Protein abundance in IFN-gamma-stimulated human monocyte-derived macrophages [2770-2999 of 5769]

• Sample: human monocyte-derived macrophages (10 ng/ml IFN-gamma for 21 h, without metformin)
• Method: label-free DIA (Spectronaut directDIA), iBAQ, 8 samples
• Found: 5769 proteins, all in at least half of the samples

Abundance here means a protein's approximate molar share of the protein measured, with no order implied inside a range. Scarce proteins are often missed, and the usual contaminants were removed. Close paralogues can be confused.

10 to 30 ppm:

| gene | accession | protein |
| --- | --- | --- |
| ABCF2 | Q9UG63 | ATP-binding cassette sub-family F member 2 |
| ABHD11 | Q8NFV4 | sn-1-specific diacylglycerol lipase ABHD11 |
| ACAP1 | Q15027 | Arf-GAP with coiled-coil, ANK repeat and PH domain-containing protein 1 |
| ACTR10 | Q9NZ32 | Actin-related protein 10 |
| AGAP3 | Q96P47 | Arf-GAP with GTPase, ANK repeat and PH domain-containing protein 3 |
| AIDA | Q96BJ3 | Axin interactor, dorsalization-associated protein |
| AP1S1 | P61966 | AP-1 complex subunit sigma-1A |
| APOBEC3G | Q9HC16 | DNA dC->dU-editing enzyme APOBEC-3G |
| ASPSCR1 | Q9BZE9 | Tether containing UBX domain for GLUT4 |
| ATAD1 | Q8NBU5 | Outer mitochondrial transmembrane helix translocase |
| ATP2C1 | P98194 | Calcium-transporting ATPase type 2C member 1 |
| ATP6V0D2 | Q8N8Y2 | V-type proton ATPase subunit d 2 |
| B3GAT3 | O94766 | Galactosylgalactosylxylosylprotein 3-beta-glucuronosyltransferase 3 |
| BCKDHA | P12694 | 2-oxoisovalerate dehydrogenase subunit alpha, mitochondrial |
| BDH2 | Q9BUT1 | Dehydrogenase/reductase SDR family member 6 |
| BORCS5 | Q969J3 | BLOC-1-related complex subunit 5 |
| BORCS8 | Q96FH0 | BLOC-1-related complex subunit 8 |
| BUD31 | P41223 | Protein BUD31 homolog |
| C19orf25 | Q9UFG5 | UPF0449 protein C19orf25 |
| CARD19 | Q96LW7 | Caspase recruitment domain-containing protein 19 |
| CBL | P22681 | E3 ubiquitin-protein ligase CBL |
| CDK12 | Q9NYV4 | Cyclin-dependent kinase 12 |
| CDS2 | O95674 | Phosphatidate cytidylyltransferase 2 |
| CHMP1B | Q7LBR1 | Charged multivesicular body protein 1b |
| CHRAC1 | Q9NRG0 | Chromatin accessibility complex protein 1 |
| CHUK | O15111 | Inhibitor of nuclear factor kappa-B kinase subunit alpha |
| CLN6 | Q9NWW5 | Ceroid-lipofuscinosis neuronal protein 6 |
| CLPP | Q16740 | ATP-dependent Clp protease proteolytic subunit, mitochondrial |
| COMMD10 | Q9Y6G5 | COMM domain-containing protein 10 |
| CRAT | P43155 | Carnitine O-acetyltransferase |
| DDX21 | Q9NR30 | Nucleolar RNA helicase 2 |
| DDX24 | Q9GZR7 | ATP-dependent RNA helicase DDX24 |
| DENND10 | Q8TCE6 | DENN domain-containing protein 10 |
| DGLUCY | Q7Z3D6 | D-glutamate cyclase, mitochondrial |
| DHX16 | O60231 | Pre-mRNA-splicing factor ATP-dependent RNA helicase DHX16 |
| DIP2B | Q9P265 | Disco-interacting protein 2 homolog B |
| DNAJA3 | Q96EY1 | DnaJ homolog subfamily A member 3, mitochondrial |
| DOK1 | Q99704 | Docking protein 1 |
| EBNA1BP2 | Q99848 | Probable rRNA-processing protein EBP2 |
| ECPAS | Q5VYK3 | Proteasome adapter and scaffold protein ECM29 |
| EDC3 | Q96F86 | Enhancer of mRNA-decapping protein 3 |
| EDC4 | Q6P2E9 | Enhancer of mRNA-decapping protein 4 |
| EIF1AY | O14602 | Eukaryotic translation initiation factor 1A, Y-chromosomal |
| EIF2B5 | Q13144 | Translation initiation factor eIF2B subunit epsilon |
| EIF4EBP1 | Q13541 | Eukaryotic translation initiation factor 4E-binding protein 1 |
| EIPR1 | Q53HC9 | EARP and GARP complex-interacting protein 1 |
| EML3 | Q32P44 | Echinoderm microtubule-associated protein-like 3 |
| ENG | P17813 | Endoglin |
| ENPP4 | Q9Y6X5 | Bis(5'-adenosyl)-triphosphatase ENPP4 |
| EOGT | Q5NDL2 | EGF domain-specific O-linked N-acetylglucosamine transferase |
| ERLIN1 | O75477 | Erlin-1 |
| EXOC5 | O00471 | Exocyst complex component 5 |
| EXOSC6 | Q5RKV6 | Exosome complex component MTR3 |
| FAM91A1 | Q658Y4 | Protein FAM91A1 |
| FBXO6 | Q9NRD1 | F-box only protein 6 |
| FRG1 | Q14331 | Protein FRG1 |
| FRMD8 | Q9BZ67 | FERM domain-containing protein 8 |
| FXR2 | P51116 | RNA-binding protein FXR2 |
| GALC | P54803 | Galactocerebrosidase |
| GALNS | P34059 | N-acetylgalactosamine-6-sulfatase |
| GAPVD1 | Q14C86 | GTPase-activating protein and VPS9 domain-containing protein 1 |
| GGA3 | Q9NZ52 | ADP-ribosylation factor-binding protein GGA3 |
| GGACT | Q9BVM4 | Gamma-glutamylaminecyclotransferase |
| GID8 | Q9NWU2 | Glucose-induced degradation protein 8 homolog |
| GOLGA2 | Q08379 | Golgin subfamily A member 2 |
| GOLGA5 | Q8TBA6 | Golgin subfamily A member 5 |
| GPD1L | Q8N335 | Glycerol-3-phosphate dehydrogenase 1-like protein |
| GTF2F1 | P35269 | General transcription factor IIF subunit 1 |
| HMGN1 | P05114 | Non-histone chromosomal protein HMG-14 |
| HSD11B1 | P28845 | 11-beta-hydroxysteroid dehydrogenase 1 |
| IGSF6 | O95976 | Immunoglobulin superfamily member 6 |
| IPO9 | Q96P70 | Importin-9 |
| ISCU | Q9H1K1 | Iron-sulfur cluster assembly enzyme ISCU |
| IWS1 | Q96ST2 | Protein IWS1 homolog |
| JMJD6 | Q6NYC1 | Bifunctional arginine demethylase and lysyl-hydroxylase JMJD6 |
| KIF2A | O00139 | Kinesin-like protein KIF2A |
| LHPP | Q9H008 | Phospholysine phosphohistidine inorganic pyrophosphate phosphatase |
| LILRA6 | Q6PI73 | Leukocyte immunoglobulin-like receptor subfamily A member 6 |
| LIMA1 | Q9UHB6 | LIM domain and actin-binding protein 1 |
| LMF2 | Q9BU23 | Lipase maturation factor 2 |
| LPCAT3 | Q6P1A2 | Lysophospholipid acyltransferase 5 |
| MAP2K4 | P45985 | Dual specificity mitogen-activated protein kinase kinase 4 |
| MAP4K4 | O95819 | Mitogen-activated protein kinase kinase kinase kinase 4 |
| MAPK13 | O15264 | Mitogen-activated protein kinase 13 |
| MAPKAPK3 | Q16644 | MAP kinase-activated protein kinase 3 |
| MBD2 | Q9UBB5 | Methyl-CpG-binding domain protein 2 |
| MCCC1 | Q96RQ3 | Methylcrotonoyl-CoA carboxylase subunit alpha, mitochondrial |
| MERTK | Q12866 | Tyrosine-protein kinase Mer |
| MFSD1 | Q9H3U5 | Lysosomal dipeptide transporter MFSD1 |
| MIPEP | Q99797 | Mitochondrial intermediate peptidase |
| MPEG1 | Q2M385 | Macrophage-expressed gene 1 protein |
| MRE11 | P49959 | Double-strand break repair protein MRE11 |
| MRPL24 | Q96A35 | Large ribosomal subunit protein uL24m |
| MRPL38 | Q96DV4 | Large ribosomal subunit protein mL38 |
| MRPS22 | P82650 | Small ribosomal subunit protein mS22 |
| MRPS25 | P82663 | Small ribosomal subunit protein mS25 |
| MRPS34 | P82930 | Small ribosomal subunit protein mS34 |
| MTCH1 | Q9NZJ7 | Mitochondrial carrier homolog 1 |
| MTF1 | Q14872 | Metal regulatory transcription factor 1 |
| MTFR1L | Q9H019 | Mitochondrial fission regulator 1-like |
| MTREX | P42285 | Exosome RNA helicase MTR4 |
| NADSYN1 | Q6IA69 | Glutamine-dependent NAD(+) synthetase |
| NAIP | Q13075 | Baculoviral IAP repeat-containing protein 1 |
| NCBP1 | Q09161 | Nuclear cap-binding protein subunit 1 |
| NDUFA4 | O00483 | Cytochrome c oxidase subunit NDUFA4 |
| NDUFAF3 | Q9BU61 | NADH dehydrogenase [ubiquinone] 1 alpha subcomplex assembly factor 3 |
| NDUFB5 | O43674 | NADH dehydrogenase [ubiquinone] 1 beta subcomplex subunit 5, mitochondrial |
| NDUFS7 | O75251 | NADH dehydrogenase [ubiquinone] iron-sulfur protein 7, mitochondrial |
| NTMT1 | Q9BV86 | N-terminal Xaa-Pro-Lys N-methyltransferase 1 |
| NUP98 | P52948 | Nuclear pore complex protein Nup98-Nup96 |
| OGT | O15294 | UDP-N-acetylglucosamine--peptide N-acetylglucosaminyltransferase 110 kDa subunit |
| OS9 | Q13438 | Protein OS-9 |
| OSBPL8 | Q9BZF1 | Oxysterol-binding protein-related protein 8 |
| OTUD6B | Q8N6M0 | Deubiquitinase OTUD6B |
| P2RX7 | Q99572 | P2X purinoceptor 7 |
| PCBD2 | Q9H0N5 | Pterin-4-alpha-carbinolamine dehydratase 2 |
| PDLIM7 | Q9NR12 | PDZ and LIM domain protein 7 |
| PFAS | O15067 | Phosphoribosylformylglycinamidine synthase |
| PGM3 | O95394 | Phosphoacetylglucosamine mutase |
| PIK3R1 | P27986 | Phosphatidylinositol 3-kinase regulatory subunit alpha |
| PIN4 | Q9Y237 | Peptidyl-prolyl cis-trans isomerase NIMA-interacting 4 |
| PIP5K1C | O60331 | Phosphatidylinositol 4-phosphate 5-kinase type-1 gamma |
| PIR | O00625 | Pirin |
| PITRM1 | Q5JRX3 | Presequence protease, mitochondrial |
| PLA2G7 | Q13093 | Platelet-activating factor acetylhydrolase |
| POLDIP2 | Q9Y2S7 | Polymerase delta-interacting protein 2 |
| POLR2B | P30876 | DNA-directed RNA polymerase II subunit RPB2 |
| POLR2C | P19387 | DNA-directed RNA polymerase II subunit RPB3 |
| PON2 | Q15165 | Serum paraoxonase/arylesterase 2 |
| PPP3CB | P16298 | Serine/threonine-protein phosphatase 2B catalytic subunit beta isoform |
| PPP4R2 | Q9NY27 | Serine/threonine-protein phosphatase 4 regulatory subunit 2 |
| PPP6R1 | Q9UPN7 | Serine/threonine-protein phosphatase 6 regulatory subunit 1 |
| PQBP1 | O60828 | Polyglutamine-binding protein 1 |
| PRKCB | P05771 | Protein kinase C beta type |
| PRKRA | O75569 | Interferon-inducible double-stranded RNA-dependent protein kinase activator A |
| PRPF38A | Q8NAV1 | Pre-mRNA-splicing factor 38A |
| PRPF6 | O94906 | Pre-mRNA-processing factor 6 |
| PSMG1 | O95456 | Proteasome assembly chaperone 1 |
| PTDSS1 | P48651 | Phosphatidylserine synthase 1 |
| PTP4A2 | Q12974 | Protein tyrosine phosphatase type IVA 2 |
| PTPRA | P18433 | Receptor-type tyrosine-protein phosphatase alpha |
| QPRT | Q15274 | Nicotinate-nucleotide pyrophosphorylase [carboxylating] |
| RAB43 | Q86YS6 | Ras-related protein Rab-43 |
| RABGEF1 | Q9UJ41 | Rab5 GDP/GTP exchange factor |
| RABL6 | Q3YEC7 | Rab-like protein 6 |
| RAD21 | O60216 | Double-strand-break repair protein rad21 homolog |
| RBM10 | P98175 | RNA-binding protein 10 |
| RBM12 | Q9NTZ6 | RNA-binding protein 12 |
| RDH14 | Q9HBH5 | Retinol dehydrogenase 14 |
| RIC8A | Q9NPQ8 | Chaperone Ric-8A |
| RNASE2 | P10153 | Non-secretory ribonuclease |
| RNF14 | Q9UBS8 | E3 ubiquitin-protein ligase RNF14 |
| RPIA | P49247 | Ribose-5-phosphate isomerase |
| SAMD9L | Q8IVG5 | Sterile alpha motif domain-containing protein 9-like |
| SELENOT | P62341 | Thioredoxin reductase-like selenoprotein T |
| SH3PXD2B | A1X283 | SH3 and PX domain-containing protein 2B |
| SLAMF8 | Q9P0V8 | SLAM family member 8 |
| SLC1A4 | P43007 | Neutral amino acid transporter A |
| SMC1A | Q14683 | Structural maintenance of chromosomes protein 1A |
| SSH3 | Q8TE77 | Protein phosphatase Slingshot homolog 3 |
| STRN4 | Q9NRL3 | Striatin-4 |
| STXBP5 | Q5T5C0 | Syntaxin-binding protein 5 |
| SUPT6H | Q7KZ85 | Transcription elongation factor SPT6 |
| TAPBPL | Q9BX59 | Tapasin-related protein |
| TBC1D15 | Q8TC07 | TBC1 domain family member 15 |
| TBK1 | Q9UHD2 | Serine/threonine-protein kinase TBK1 |
| THOP1 | P52888 | Thimet oligopeptidase |
| THYN1 | Q9P016 | Thymocyte nuclear protein 1 |
| TMEM115 | Q12893 | Transmembrane protein 115 |
| TMEM65 | Q6PI78 | Transmembrane protein 65 |
| TNIP1 | Q15025 | TNFAIP3-interacting protein 1 |
| TNS1 | Q9HBL0 | Tensin-1 |
| TP53RK | Q96S44 | EKC/KEOPS complex subunit TP53RK |
| TPK1 | Q9H3S4 | Thiamine pyrophosphokinase 1 |
| TPRKB | Q9Y3C4 | EKC/KEOPS complex subunit TPRKB |
| TRIM4 | Q9C037 | E3 ubiquitin-protein ligase TRIM4 |
| TRNT1 | Q96Q11 | CCA tRNA nucleotidyltransferase 1, mitochondrial |
| TXNDC9 | O14530 | Thioredoxin domain-containing protein 9 |
| UBE3A | Q05086 | Ubiquitin-protein ligase E3A |
| UTRN | P46939 | Utrophin |
| VMA12 | Q8N511 | Vacuolar ATPase assembly protein VMA12 |
| VWA5A | O00534 | von Willebrand factor A domain-containing protein 5A |
| WDR44 | Q5JSH3 | WD repeat-containing protein 44 |
| WTAP | Q15007 | Pre-mRNA-splicing regulator WTAP |
| XPO7 | Q9UIA9 | Exportin-7 |
| YIPF4 | Q9BSR8 | Protein YIPF4 |
| ZRANB2 | O95218 | Zinc finger Ran-binding domain-containing protein 2 |

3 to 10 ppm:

| gene | accession | name |
| --- | --- | --- |
| ARHGAP31 | Q2M1Z3 | Rho GTPase-activating protein 31 |
| ASAP1 | Q9ULH1 | Arf-GAP with SH3 domain, ANK repeat and PH domain-containing protein 1 |
| BMP2K | Q9NSY1 | BMP-2-inducible protein kinase |
| CARD9 | Q9H257 | Caspase recruitment domain-containing protein 9 |
| CC2D1A | Q6P1N0 | Coiled-coil and C2 domain-containing protein 1A |
| CD86 | P42081 | T-lymphocyte activation antigen CD86 |
| COMMD4 | Q9H0A8 | COMM domain-containing protein 4 |
| DDX60 | Q8IY21 | Probable ATP-dependent RNA helicase DDX60 |
| ENY2 | Q9NPA8 | Transcription and mRNA export factor ENY2 |
| FPR1 | P21462 | fMet-Leu-Phe receptor |
| FYTTD1 | Q96QD9 | UAP56-interacting factor |
| GLYR1 | Q49A26 | Cytokine-like nuclear factor N-PAC |
| HAT1 | O14929 | Histone acetyltransferase type B catalytic subunit |
| IFI44 | Q8TCB0 | Interferon-induced protein 44 |
| KIF13B | Q9NQT8 | Kinesin-like protein KIF13B |
| LANCL1 | O43813 | Glutathione S-transferase LANCL1 |
| MAPRE2 | Q15555 | Microtubule-associated protein RP/EB family member 2 |
| MRPL39 | Q9NYK5 | Large ribosomal subunit protein mL39 |
| MRPL44 | Q9H9J2 | Large ribosomal subunit protein mL44 |
| MRPS30 | Q9NP92 | Large ribosomal subunit protein mL65 |
| MSTO1 | Q9BUK6 | Protein misato homolog 1 |
| MTX1 | Q13505 | Metaxin-1 |
| PAAF1 | Q9BRP4 | Proteasomal ATPase-associated factor 1 |
| PDIA5 | Q14554 | Protein disulfide-isomerase A5 |
| PLSCR3 | Q9NRY6 | Phospholipid scramblase 3 |
| POLR2G | P62487 | DNA-directed RNA polymerase II subunit RPB7 |
| POLR2I | P36954 | DNA-directed RNA polymerase II subunit RPB9 |
| PSEN1 | P49768 | Presenilin-1 |
| PTCD3 | Q96EY7 | Small ribosomal subunit protein mS39 |
| PTPN23 | Q9H3S7 | Tyrosine-protein phosphatase non-receptor type 23 |
| RAB20 | Q9NX57 | Ras-related protein Rab-20 |
| SLAMF1 | Q13291 | Signaling lymphocytic activation molecule |
| TAB1 | Q15750 | TGF-beta-activated kinase 1 and MAP3K7-binding protein 1 |
| TANK | Q92844 | TRAF family member-associated NF-kappa-B activator |
| TAOK1 | Q7L7X3 | Serine/threonine-protein kinase TAO1 |
| TFCP2 | Q12800 | Alpha-globin transcription factor CP2 |
| THUMPD1 | Q9NXG2 | THUMP domain-containing protein 1 |
| TPCN1 | Q9ULQ1 | Two pore channel protein 1 |
| TSSC4 | Q9Y5U2 | U5 small nuclear ribonucleoprotein TSSC4 |
| UBTF | P17480 | Nucleolar transcription factor 1 |
| VAV3 | Q9UKW4 | Guanine nucleotide exchange factor VAV3 |
| VNN1 | O95497 | Pantetheinase |
| XAB2 | Q9HCS7 | Pre-mRNA-splicing factor SYF1 |